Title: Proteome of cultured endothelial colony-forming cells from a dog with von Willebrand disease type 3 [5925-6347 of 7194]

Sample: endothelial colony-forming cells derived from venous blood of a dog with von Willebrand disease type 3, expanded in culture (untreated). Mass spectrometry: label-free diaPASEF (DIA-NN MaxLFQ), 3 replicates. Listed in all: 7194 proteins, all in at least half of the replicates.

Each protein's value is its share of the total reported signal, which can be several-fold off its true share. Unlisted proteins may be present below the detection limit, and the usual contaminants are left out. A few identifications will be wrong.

GPN3, GPN-loop GTPase 3; 10 ppm
RBKS, Ribokinase; 10 ppm
BOLA3, BolA-like protein 3; 10 ppm
TACC3, Transforming acidic coiled-coil containing protein 3; 10 ppm
AKT2, non-specific serine/threonine protein kinase; 10 ppm
DALRD3, DALR anticodon binding domain containing 3; 10 ppm
TNIK, non-specific serine/threonine protein kinase; 10 ppm
HFE, Homeostatic iron regulator; 10 ppm
RAB11FIP5, Rab11 family-interacting protein 5; 10 ppm
CLK3, dual-specificity kinase; 10 ppm
AKTIP, AKT-interacting protein; 10 ppm
ANAPC5, Anaphase-promoting complex subunit 5; 10 ppm
KIF13A, Kinesin family member 13A; 10 ppm
BOK, Bcl-2-related ovarian killer protein; 10 ppm
HDAC8, Histone deacetylase 8; 10 ppm
TMEM94, Transmembrane protein 94; 10 ppm
PLCD3, Phosphoinositide phospholipase C; 10 ppm
DNAJC17, DnaJ homolog subfamily C member 17; 10 ppm
RFK, Riboflavin kinase; 10 ppm
ZNF143, Zinc finger protein 143; 10 ppm
USP34, Ubiquitin carboxyl-terminal hydrolase 34; 10 ppm
SLC20A1, Phosphate transporter; 10 ppm
JAG2, Uridine diphosphate glucose pyrophosphatase NUDT14; 10 ppm
CX3CL1, C-C motif chemokine 17; 10 ppm
MTIF3, Translation initiation factor IF-3, mitochondrial; 10 ppm
C2CD2, C2 calcium dependent domain containing 2; 10 ppm
EYA3, Eyes absent homolog; 10 ppm
SLCO4A1, Solute carrier organic anion transporter family member; 10 ppm
UTP11, U3 small nucleolar RNA-associated protein 11; 10 ppm
YPEL5, Protein yippee-like; 10 ppm
FANCI, FA complementation group I; 10 ppm
CHPF2, Hexosyltransferase; 10 ppm
ATG13, Autophagy-related protein 13; 10 ppm
WDR55, WD repeat-containing protein 55; 10 ppm
FAM20C, FAM20C golgi associated secretory pathway kinase; 10 ppm
AGTPBP1, Cytosolic carboxypeptidase 1; 10 ppm
GINS2, DNA replication complex GINS protein PSF2; 10 ppm
HEPH, Hephaestin; 10 ppm
ARNT, Aryl hydrocarbon receptor nuclear translocator; 10 ppm
IP6K1, Kinase; 10 ppm
SDC4, Syndecan 4; 10 ppm
POLR3D, RNA polymerase III subunit D; 10 ppm
ZBTB38, Zinc finger and BTB domain-containing protein 38; 10 ppm
PTRH1, peptidyl-tRNA hydrolase; 10 ppm
PTGR3, 15-oxoprostaglandin 13-reductase; 10 ppm
ZNF740, Zinc finger protein 740; 10 ppm
PAK1IP1, p21-activated protein kinase-interacting protein 1; 10 ppm
GFER, Sulfhydryl oxidase; 10 ppm
NSRP1, Nuclear speckle splicing regulatory protein 1; 10 ppm
PCDH1, Protocadherin 1; 10 ppm
RNF25, E3 ubiquitin-protein ligase RNF25; 9.9 ppm
CCNT1, Cyclin-T1; 9.9 ppm
SPRYD3, SPRY domain containing 3; 9.9 ppm
SDHAF4, Succinate dehydrogenase assembly factor 4, mitochondrial; 9.9 ppm
SHCBP1, SHC SH2 domain-binding protein 1; 9.9 ppm
FRMD4B, FERM domain containing 4B; 9.9 ppm
NFXL1, Nuclear transcription factor, X-box binding like 1; 9.9 ppm
SLC27A1, Arachidonate--CoA ligase; 9.9 ppm
PLGRKT, Plasminogen receptor with a C-terminal lysine; 9.9 ppm
RFXANK, Regulatory factor X associated ankyrin containing protein; 9.9 ppm
SIGMAR1, Sigma non-opioid intracellular receptor 1; 9.9 ppm
POLR1F, DNA-directed RNA polymerase subunit; 9.8 ppm
FOXJ3, Forkhead box J3; 9.8 ppm
DDX3Y, RNA helicase; 9.8 ppm
SLC35B1, Solute carrier family 35 member B1; 9.8 ppm
ADGRF5, Adhesion G protein-coupled receptor F5; 9.8 ppm
ADAMTSL4, ADAMTS like 4; 9.8 ppm
PYROXD1, Pyridine nucleotide-disulfide oxidoreductase domain-containing protein 1; 9.8 ppm
DLC1, Rho GTPase-activating protein 7; 9.8 ppm
MON1A, Vacuolar fusion protein MON1 homolog; 9.8 ppm
ZFAND1, Zinc finger AN1-type containing 1; 9.8 ppm
MKNK1, non-specific serine/threonine protein kinase; 9.8 ppm
RAPGEF3, Rap guanine nucleotide exchange factor 3; 9.7 ppm
CXHXorf38, Chromosome X CXorf38 homolog; 9.7 ppm
SETDB1, Histone-lysine N-methyltransferase SETDB1; 9.7 ppm
KIF3C, Kinesin-like protein; 9.7 ppm
TM2D2, TM2 domain-containing protein 2; 9.7 ppm
NGDN, Neuroguidin; 9.7 ppm
CDKN2AIPNL, CDKN2A interacting protein N-terminal like; 9.7 ppm
TAF13, TATA-box binding protein associated factor 13; 9.7 ppm
ANAPC4, Anaphase-promoting complex subunit 4; 9.7 ppm
TMEM256, Transmembrane protein 256; 9.7 ppm
TFEB, Transcription factor EB; 9.7 ppm
BRMS1L, BRMS1 like transcriptional repressor; 9.7 ppm
SEPHS2, Selenide, water dikinase 2; 9.7 ppm
RRN3, RRN3 homolog, RNA polymerase I transcription factor; 9.7 ppm
MTMR1, phosphatidylinositol-3,5-bisphosphate 3-phosphatase; 9.6 ppm
SNX11, Sorting nexin 11; 9.6 ppm
BAD, BCL2 associated agonist of cell death; 9.6 ppm
NSMCE1, Non-structural maintenance of chromosomes element 1 homolog; 9.6 ppm
ARHGAP25, Rho GTPase activating protein 25; 9.6 ppm
ASCC1, Activating signal cointegrator 1 complex subunit 1; 9.6 ppm
ST6GAL1, Beta-galactoside alpha-2,6-sialyltransferase 1; 9.6 ppm
A0A8C0SD34, EF-hand domain-containing protein; 9.6 ppm
KDM4A, Lysine-specific demethylase 4A; 9.6 ppm
CCDC115, Vacuolar ATPase assembly protein VMA22; 9.6 ppm
SLC25A15, Mitochondrial ornithine transporter 1; 9.6 ppm
A0A8C0NXW1, Complex 1 LYR protein domain-containing protein; 9.6 ppm
ACSF3, Malonate--CoA ligase ACSF3, mitochondrial; 9.6 ppm
WDR20, WD repeat domain 20; 9.6 ppm
ECSIT, Evolutionarily conserved signaling intermediate in Toll pathway, mitochondrial; 9.6 ppm
ERN1, Serine/threonine-protein kinase/endoribonuclease IRE1; 9.6 ppm
RIT1, small monomeric GTPase; 9.6 ppm
GOLGB1, Golgin B1; 9.6 ppm
SQLE, Squalene monooxygenase; 9.6 ppm
RGL1, Ral guanine nucleotide dissociation stimulator like 1; 9.6 ppm
C18orf54, Chromosome 1 C18orf54 homolog; 9.6 ppm
PARS2, Probable proline--tRNA ligase, mitochondrial; 9.5 ppm
HAUS1, HAUS augmin like complex subunit 1; 9.5 ppm
HAUS3, HAUS augmin like complex subunit 3; 9.5 ppm
MRPL32, Large ribosomal subunit protein bL32m; 9.5 ppm
NSMCE2, E3 SUMO-protein ligase NSE2; 9.5 ppm
BLM, RecQ-like DNA helicase BLM; 9.5 ppm
TPCN1, Two pore segment channel 1; 9.5 ppm
TOPBP1, DNA topoisomerase 2-binding protein 1; 9.5 ppm
VSIG10, WD repeat and SOCS box-containing protein 2; 9.5 ppm
LOC607874, Cystatin domain-containing protein; 9.5 ppm
NRDE2, Nuclear exosome regulator NRDE2; 9.5 ppm
AP4S1, AP complex subunit sigma; 9.5 ppm
NTHL1, Endonuclease III-like protein 1; 9.5 ppm
KIF20A, Kinesin-like protein; 9.5 ppm
ACTR6, Actin-related protein 6; 9.4 ppm
MGLL, Monoglyceride lipase; 9.4 ppm
ABHD10, Palmitoyl-protein thioesterase ABHD10, mitochondrial; 9.4 ppm
LOC479708, S-adenosyl-L-methionine-dependent tRNA 4-demethylwyosine synthase TYW1; 9.4 ppm
ZDHHC20, Palmitoyltransferase; 9.4 ppm
GAB2, GRB2 associated binding protein 2; 9.4 ppm
HAX1, HCLS1 associated protein X-1; 9.4 ppm
MYO5B, Unconventional myosin-Vb; 9.4 ppm
METTL5, Methyltransferase-like protein 5; 9.4 ppm
GATA6, GATA binding protein 6; 9.4 ppm
DGKQ, Diacylglycerol kinase; 9.4 ppm
MED8, Mediator of RNA polymerase II transcription subunit 8; 9.4 ppm
LRWD1, Leucine-rich repeat and WD repeat-containing protein 1; 9.4 ppm
PRKAG2, Protein kinase AMP-activated non-catalytic subunit gamma 2; 9.4 ppm
RANGRF, Ran guanine nucleotide release factor; 9.4 ppm
TAGLN3, Transgelin; 9.4 ppm
C13H8orf82, Uncharacterized protein; 9.4 ppm
FBXO2, F-box protein 2; 9.3 ppm
BACH1, BTB domain and CNC homolog 1; 9.3 ppm
NKAPD1, NKAP domain containing 1; 9.3 ppm
RNF11, RING finger protein 11; 9.3 ppm
PTPMT1, Phosphatidylglycerophosphatase and protein-tyrosine phosphatase 1; 9.3 ppm
LOX, Lysyl oxidase homolog; 9.3 ppm
ATXN1L, Ataxin 1 like; 9.3 ppm
PNPLA7, lysophospholipase; 9.3 ppm
LOC119868017, 28S rRNA (uridine-N(3))-methyltransferase; 9.3 ppm
FAM3A, FAM3 metabolism regulating signaling molecule A; 9.3 ppm
ZNF318, Zinc finger protein 318; 9.3 ppm
HAUS7, HAUS augmin like complex subunit 7; 9.3 ppm
LTBP1, Latent-transforming growth factor beta-binding protein 1; 9.3 ppm
MEF2D, Myocyte enhancer factor 2D; 9.3 ppm
HELZ, Probable helicase with zinc finger domain; 9.2 ppm
AMOTL1, Angiomotin like 1; 9.2 ppm
FMO5, Flavin-containing monooxygenase; 9.2 ppm
UXS1, UDP-glucuronic acid decarboxylase 1; 9.2 ppm
DNAL1, Dynein axonemal light chain 1; 9.2 ppm
CACTIN, Splicing factor Cactin; 9.2 ppm
A0A8C0P158, Dual specificity protein phosphatase 12; 9.2 ppm
GRK5, G protein-coupled receptor kinase 5; 9.2 ppm
ALKBH8, CWF19-like protein 2; 9.2 ppm
EMSY, EMSY transcriptional repressor, BRCA2 interacting; 9.2 ppm
GID4, GID complex subunit 4 homolog; 9.2 ppm
PMS2, Mismatch repair endonuclease PMS2; 9.2 ppm
KDM4B, Lysine-specific demethylase 4B; 9.2 ppm
HECA, Hdc homolog, cell cycle regulator; 9.2 ppm
CRYZ, Crystallin zeta; 9.2 ppm
ZER1, Protein zer-1 homolog; 9.1 ppm
PMS1, PMS1 homolog 1, mismatch repair system component; 9.1 ppm
TSC1, TSC complex subunit 1; 9.1 ppm
CPLX1, Complexin-1; 9.1 ppm
APTX, Aprataxin; 9.1 ppm
ZDHHC17, Palmitoyltransferase; 9.1 ppm
PHACTR2, Phosphatase and actin regulator; 9.1 ppm
PTDSS2, Phosphatidylserine synthase; 9.1 ppm
CLCN3, Chloride channel protein; 9.1 ppm
SELENBP1, Methanethiol oxidase; 9.1 ppm
WDR59, WD repeat domain 59; 9.1 ppm
LGALS8, Galectin 8; 9 ppm
PPP1R14A, Protein phosphatase 1 regulatory subunit 14; 9 ppm
LIMK2, LIM domain kinase 2; 9 ppm
CERS6, sphingosine N-acyltransferase; 9 ppm
TTC13, Tetratricopeptide repeat domain 13; 9 ppm
NUF2, Kinetochore protein NUF2; 9 ppm
ING3, Inhibitor of growth protein; 9 ppm
ELP6, Elongator complex protein 6; 9 ppm
TANC2, Tetratricopeptide repeat, ankyrin repeat and coiled-coil containing 2; 9 ppm
KLF3, KLF transcription factor 3; 9 ppm
PTCD1, Pentatricopeptide repeat domain 1; 9 ppm
COPRS, Coordinator of PRMT5 and differentiation stimulator; 9 ppm
SAP30, Sin3A associated protein 30; 8.9 ppm
ARL14EP, ADP ribosylation factor like GTPase 14 effector protein; 8.9 ppm
RPS6KB2, Ribosomal protein S6 kinase; 8.9 ppm
GPRC5A, G protein-coupled receptor class C group 5 member A; 8.9 ppm
VEZT, Vezatin; 8.9 ppm
BORCS8, BLOC-1 related complex subunit 8; 8.9 ppm
GTF3C1, Ral transcription factor IIIC subunit 1; 8.9 ppm
FAM135A, Family with sequence similarity 135 member A; 8.9 ppm
CHCHD5, Coiled-coil-helix-coiled-coil-helix domain containing 5; 8.9 ppm
PPM1H, Protein phosphatase, Mg2+/Mn2+ dependent 1H; 8.9 ppm
UST, Uronyl 2-sulfotransferase; 8.9 ppm
NEMP1, Nuclear envelope integral membrane protein 1; 8.9 ppm
CCNL1, Cyclin L1; 8.9 ppm
FOSB, FosB proto-onco, AP-1 transcription factor subunit; 8.9 ppm
DTD2, D-aminoacyl-tRNA deacylase 2; 8.8 ppm
PIGQ, Phosphatidylinositol glycan anchor biosynthesis class Q; 8.8 ppm
MED27, Mediator of RNA polymerase II transcription subunit 27; 8.8 ppm
ZHX3, Zinc fingers and homeoboxes protein 3; 8.8 ppm
ZNF280C, Zinc finger protein 280C; 8.8 ppm
ARID4B, AT-rich interactive domain-containing protein 4B; 8.8 ppm
YJU2B, Probable splicing factor YJU2B; 8.8 ppm
PRDM2, PR domain zinc finger protein 2; 8.8 ppm
CASTOR1, Cytosolic arginine sensor for mTORC1 subunit 1; 8.8 ppm
ND4, NADH-ubiquinone oxidoreductase chain 4; 8.8 ppm
BRD8, Bromodomain-containing protein 8; 8.8 ppm
BRD2, Bromodomain-containing protein 2; 8.8 ppm
COQ7, 5-demethoxyubiquinone hydroxylase, mitochondrial; 8.8 ppm
REXO4, RNA exonuclease 4; 8.8 ppm
SAP130, Sin3A associated protein 130; 8.8 ppm
SAMD10, Sterile alpha motif domain containing 10; 8.8 ppm
MRPS14, 28S ribosomal protein S14, mitochondrial; 8.7 ppm
SH3BP2, SH3 domain-binding protein 2; 8.7 ppm
CTDNEP1, CTD nuclear envelope phosphatase 1; 8.7 ppm
MED31, Mediator of RNA polymerase II transcription subunit 31; 8.7 ppm
PRMT7, Protein arginine N-methyltransferase; 8.7 ppm
MTERF3, Transcription termination factor 3, mitochondrial; 8.7 ppm
DIS3L, DIS3-like exonuclease 1; 8.7 ppm
NDUFA4L2, NDUFA4 mitochondrial complex associated like 2; 8.7 ppm
NMI, N-myc and STAT interactor; 8.7 ppm
SPICE1, Spindle and centriole-associated protein 1; 8.6 ppm
SGF29, SAGA-associated factor 29; 8.6 ppm
C33H3orf38, Dense incisors; 8.6 ppm
CCDC137, Coiled-coil domain containing 137; 8.6 ppm
TADA1, Transcriptional adapter 1; 8.6 ppm
CPT1C, Palmitoyl thioesterase CPT1C; 8.6 ppm
TAF12, Transcription initiation factor TFIID subunit 12; 8.6 ppm
TBP, TATA-box binding protein; 8.6 ppm
GAS2L1, Growth arrest specific 2 like 1; 8.6 ppm
CSNK1G2, non-specific serine/threonine protein kinase; 8.6 ppm
C1orf174, Chromosome 5 C1orf174 homolog; 8.6 ppm
RNF13, E3 ubiquitin-protein ligase RNF13; 8.6 ppm
SUZ12, SUZ12 polycomb repressive complex 2 subunit; 8.6 ppm
PARD6G, Par-6 family cell polarity regulator gamma; 8.6 ppm
TATDN3, TatD DNase domain containing 3; 8.5 ppm
REX1BD, Required for excision 1-B domain containing; 8.5 ppm
ETS1, ETS proto-onco 1, transcription factor; 8.5 ppm
BLOC1S6, Biogenesis of lysosome-related organelles complex 1 subunit 6; 8.5 ppm
NCAPD3, Condensin-2 complex subunit D3; 8.5 ppm
COMTD1, Catechol-O-methyltransferase domain containing 1; 8.5 ppm
RASSF9, Ras association domain-containing protein 9; 8.5 ppm
CYP46A1, Cholesterol 24-hydroxylase; 8.5 ppm
CTU1, Cytoplasmic tRNA 2-thiolation protein 1; 8.5 ppm
TNRC6A, Trinucleotide repeat containing adaptor 6A; 8.5 ppm
ZNF330, Zinc finger protein 330; 8.5 ppm
GPATCH4, G patch domain-containing protein 4; 8.5 ppm
TMA16, Translation machinery-associated protein 16; 8.5 ppm
RSPRY1, Ring finger and SPRY domain containing 1; 8.5 ppm
TMEM223, Transmembrane protein 223; 8.5 ppm
PIAS4, E3 SUMO-protein ligase PIAS4; 8.5 ppm
NCOR1, Nuclear receptor corepressor 1; 8.5 ppm
WDSUB1, WD repeat, SAM and U-box domain-containing protein 1; 8.4 ppm
NXT2, NTF2-related export protein; 8.4 ppm
A0A8C0YZV0, Interferon-induced protein 44; 8.4 ppm
MECOM, MDS1 and EVI1 complex locus; 8.4 ppm
MARF1, Meiosis regulator and mRNA stability factor 1; 8.4 ppm
NFATC2, Nuclear factor of activated T-cells, cytoplasmic 1; 8.4 ppm
TDP2, Tyrosyl-DNA phosphodiesterase 2; 8.4 ppm
MMAB, Metabolism of cobalamin associated B; 8.4 ppm
RNF6, RING-type E3 ubiquitin transferase; 8.4 ppm
MINDY2, Ubiquitin carboxyl-terminal hydrolase; 8.4 ppm
CEP41, Centrosomal protein of 41 kDa; 8.4 ppm
GMIP, GEM interacting protein; 8.4 ppm
NT5C1B, 5'-nucleotidase, cytosolic IB; 8.4 ppm
CHN2, Chimaerin; 8.3 ppm
TMEM181, Transmembrane protein 181; 8.3 ppm
DUSP7, Dual specificity protein phosphatase; 8.3 ppm
DUSP19, Dual specificity phosphatase 19; 8.3 ppm
MLYCD, Malonyl-CoA decarboxylase, mitochondrial; 8.3 ppm
C1orf131, Uncharacterized protein; 8.3 ppm
POGK, Pogo transposable element derived with KRAB domain; 8.3 ppm
ELOVL7, Elongation of very long chain fatty acids protein 7; 8.3 ppm
CNIH1, Glia maturation factor beta; 8.3 ppm
C1orf52, CA052 protein; 8.3 ppm
TXLNG, Taxilin gamma; 8.3 ppm
NBEA, Neurobeachin; 8.3 ppm
EEIG2, EEIG family member 2; 8.3 ppm
TAL1, BHLH domain-containing protein; 8.3 ppm
A0A8C0NWZ1, BZIP domain-containing protein; 8.3 ppm
ICA1, Islet cell autoantigen 1; 8.2 ppm
GRAP, GRB2 related adaptor protein; 8.2 ppm
FLT4, Vascular endothelial growth factor receptor 3; 8.2 ppm
GPT2, alanine transaminase; 8.2 ppm
LOC477562, Proline dehydrogenase; 8.2 ppm
COA1, Cytochrome c oxidase assembly factor 1; 8.2 ppm
TRAPPC6A, Trafficking protein particle complex subunit 6A; 8.2 ppm
TRDMT1, tRNA (cytosine(38)-C(5))-methyltransferase; 8.2 ppm
A0A8C0SNV6, HECT domain-containing protein; 8.2 ppm
SLC25A17, Peroxisomal membrane protein PMP34; 8.2 ppm
RYBP, RING1 and YY1 binding protein; 8.2 ppm
PEX6, Peroxisomal ATPase PEX6; 8.2 ppm
ARID2, AT-rich interactive domain-containing protein 2; 8.2 ppm
POP5, Ribonuclease P/MRP protein subunit POP5; 8.2 ppm
CIB1, Calcium and integrin-binding protein 1; 8.2 ppm
GPD1L, Glycerol-3-phosphate dehydrogenase; 8.2 ppm
SLU7, Pre-mRNA-splicing factor SLU7; 8.1 ppm
UGCG, Ceramide glucosyltransferase; 8.1 ppm
PABPC5, Polyadenylate-binding protein 5; 8.1 ppm
MID2, Midline 2; 8.1 ppm
SH3PXD2A, SH3 and PX domain-containing protein 2A; 8.1 ppm
MTFMT, Methionyl-tRNA formyltransferase, mitochondrial; 8.1 ppm
RBIS, Ribosomal biosis factor; 8.1 ppm
PARP2, Poly [ADP-ribose] polymerase; 8.1 ppm
SOX17, SRY-box transcription factor 17; 8.1 ppm
KAT7, Histone acetyltransferase; 8.1 ppm
DNAJC25, DnaJ homolog subfamily C member 25; 8.1 ppm
SPHK2, sphingosine kinase; 8.1 ppm
MLF2, Myeloid leukemia factor 2; 8.1 ppm
RANBP6, RAN binding protein 6; 8.1 ppm
FOXP4, Forkhead box P4; 8.1 ppm
LOC102153616, Caspase recruitment domain family member 8; 8.1 ppm
CHAF1B, Chromatin assembly factor 1 subunit B; 8.1 ppm
CUL9, Cullin-9; 8.1 ppm
A0A8C0NEC6, RNA helicase; 8 ppm
BNC2, Basonuclin zinc finger protein 2; 8 ppm
LDHD, Probable D-lactate dehydrogenase, mitochondrial; 8 ppm
MBLAC2, Acyl-coenzyme A thioesterase MBLAC2; 8 ppm
LOC119877031, Protein O-mannosyl-transferase TMTC2; 8 ppm
C30H15orf48, Normal mucosa of esophagus-specific gene 1 protein; 8 ppm
SGK3, Serum/glucocorticoid regulated kinase family, member 3; 8 ppm
YDJC, Carbohydrate deacetylase; 8 ppm
PHKA1, Phosphorylase b kinase regulatory subunit; 8 ppm
CFLAR, CASP8 and FADD-like apoptosis regulator; 8 ppm
NAT9, Alpha/beta-tubulin-N-acetyltransferase 9; 7.9 ppm
ZBTB10, Zinc finger and BTB domain containing 10; 7.9 ppm
TADA3, Transcriptional adapter 3; 7.9 ppm
CASTOR2, Cytosolic arginine sensor for mTORC1 subunit 2; 7.9 ppm
CKS1B, Cyclin-dependent kinases regulatory subunit; 7.9 ppm
ADGRE5, Adhesion G protein-coupled receptor E5; 7.9 ppm
YAE1, YAE1 maturation factor of ABCE1; 7.9 ppm
CCND1, Cyclin D1; 7.9 ppm
ALG2, Alpha-1,3/1,6-mannosyltransferase ALG2; 7.9 ppm
USP6NL, USP6 N-terminal-like protein; 7.9 ppm
SH3BP5, SH3 domain-binding protein 5; 7.9 ppm
QRSL1, Glutamyl-tRNA(Gln) amidotransferase subunit A, mitochondrial; 7.9 ppm
AKAP11, A-kinase anchoring protein 11; 7.9 ppm
ANKRD52, Ankyrin repeat domain 52; 7.9 ppm
ACTR8, Actin-related protein 8; 7.8 ppm
ECM1, Extracellular matrix protein 1; 7.8 ppm
KLHL42, Kelch-like protein 42; 7.8 ppm
IFT20, Intraflagellar transport 20; 7.8 ppm
FCHSD1, F-BAR and double SH3 domains protein 1; 7.8 ppm
ALKBH5, RNA demethylase ALKBH5; 7.8 ppm
ZFAND3, AN1-type zinc finger protein 3; 7.8 ppm
DXO, Decapping nuclease; 7.8 ppm
HIRIP3, HIRA interacting protein 3; 7.8 ppm
DPH2, 2-(3-amino-3-carboxypropyl)histidine synthase subunit 2; 7.8 ppm
SLC30A5, Zinc transporter; 7.8 ppm
BLOC1S5, Biogenesis of lysosome-related organelles complex 1 subunit 5; 7.8 ppm
BMP6, Bone morphotic protein 6; 7.8 ppm
KIAA1671, KIAA1671; 7.8 ppm
DNLZ, DNL-type zinc finger; 7.8 ppm
RHBDD1, Rhomboid-related protein 4; 7.8 ppm
DPY19L4, Dpy-19 like 4; 7.8 ppm
VHL, von Hippel-Lindau disease tumor suppressor; 7.7 ppm
INO80C, INO80 complex subunit C; 7.7 ppm
KEAP1, Kelch-like ECH-associated protein 1; 7.7 ppm
DMWD, DM1 locus, WD repeat containing; 7.7 ppm
SLC25A51, Solute carrier family 25 member 51; 7.7 ppm
TPX2, TPX2 microtubule nucleation factor; 7.7 ppm
MFSD14A, Solute carrier family 35 member A3; 7.7 ppm
GAN, Gigaxonin; 7.7 ppm
PWWP2A, PWWP domain containing 2A; 7.7 ppm
AMN1, Protein AMN1 homolog; 7.7 ppm
NARS2, Asparaginyl-tRNA synthetase; 7.7 ppm
ISG15, Ubiquitin-like protein ISG15; 7.7 ppm
DNAAF2, Protein kintoun; 7.6 ppm
EZH2, Histone-lysine N-methyltransferase EZH2; 7.6 ppm
ANAPC13, Anaphase-promoting complex subunit 13; 7.6 ppm
ALMS1, ALMS1 centrosome and basal body associated protein; 7.6 ppm
DSCC1, Sister chromatid cohesion protein DCC1; 7.6 ppm
LOC610578, Up-regulator of cell proliferation; 7.6 ppm
DROSHA, Ribonuclease 3; 7.6 ppm
SLC37A4, Solute carrier family 37 member 4; 7.6 ppm
RGS3, Regulator of G-protein signaling 3; 7.6 ppm
CD68, Macrosialin; 7.6 ppm
KHNYN, KH and NYN domain containing; 7.6 ppm
OSBPL6, Oxysterol-binding protein; 7.6 ppm
MON1B, Vacuolar fusion protein MON1 homolog; 7.6 ppm
SLC25A32, Solute carrier family 25 member 32; 7.5 ppm
COL2A1, Collagen type II alpha 1 chain; 7.5 ppm, detected in 2 of 3
FN3K, protein-ribulosamine 3-kinase; 7.5 ppm
KIF22, Kinesin-like protein; 7.5 ppm
SSH2, protein-serine/threonine phosphatase; 7.5 ppm
KDM2B, Lysine-specific demethylase 2B; 7.5 ppm
GTF2H3, General transcription factor IIH subunit 3; 7.5 ppm
BCAR3, BCAR3 adaptor protein, NSP family member; 7.5 ppm
RPUSD2, Pseudouridylate synthase RPUSD2; 7.5 ppm
PACC1, Proton-activated chloride channel; 7.5 ppm
ERI1, 3'-5' exoribonuclease 1; 7.5 ppm
TBKBP1, TBK1 binding protein 1; 7.5 ppm
FRMD6, FERM domain-containing protein 6; 7.5 ppm
KIF3B, Kinesin-like protein; 7.4 ppm
SERGEF, Secretion-regulating guanine nucleotide exchange factor; 7.4 ppm
LACC1, Purine nucleoside phosphorylase LACC1; 7.4 ppm
A0A8P0TKI0, Uncharacterized protein; 7.4 ppm
PLK1, Serine/threonine-protein kinase PLK; 7.4 ppm
ZNF346, Zinc finger protein 346; 7.4 ppm
LOC119881670, Serine/threonine-protein kinase; 7.4 ppm, detected in 2 of 3
NDFIP1, Nedd4 family interacting protein 1; 7.4 ppm
TCN2, Transcobalamin-2; 7.4 ppm
ZC3H12C, Zinc finger CCCH-type containing 12C; 7.4 ppm
KIF11, Kinesin-like protein KIF11; 7.4 ppm
AP5M1, AP-5 complex subunit mu-1; 7.4 ppm
LIPT2, Octanoyl-[acyl-carrier-protein]:protein N-octanoyltransferase LIPT2, mitochondrial; 7.4 ppm
C3, Complement C3; 7.3 ppm
MRGBP, MRG domain binding protein; 7.3 ppm
WDR89, WD repeat-containing protein 89; 7.3 ppm
GCH1, GTP cyclohydrolase 1; 7.3 ppm
ABITRAM, Protein Abitram; 7.3 ppm
LOC119878767, Serpin family E member 2; 7.3 ppm
PI4K2B, Phosphatidylinositol 4-kinase type 2; 7.3 ppm
ITGA8, Integrin alpha-8; 7.3 ppm
TMEM129, Transmembrane protein 129, E3 ubiquitin ligase; 7.3 ppm